Title: TCDM_04832 – Cilia- and flagella-associated protein 300, Trypanosoma cruzi

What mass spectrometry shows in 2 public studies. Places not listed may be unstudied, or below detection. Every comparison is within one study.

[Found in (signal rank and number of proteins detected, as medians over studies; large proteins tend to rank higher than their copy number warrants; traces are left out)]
* cultured cells | #1900 of 3500 (2 studies)
* cultured cells (Trypanosoma cruzi with Rattus norvegicus) | #1900 of 3100 (1 study)

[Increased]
* amastigotes vs epimastigotes [Trypanosoma cruzi Sylvio X10 amastigotes purified from infected H9-C2 cardiomyocyte cultures vs Trypanosoma cruzi Sylvio X10 epimastigotes from axenic culture]: 2.2-fold (n=4)
* cell-derived trypomastigotes vs epimastigotes [Trypanosoma cruzi Sylvio X10 cell culture-derived trypomastigotes from infected H9-C2 cardiomyocyte cultures vs Trypanosoma cruzi Sylvio X10 epimastigotes from axenic culture]: 2.5-fold (n=4)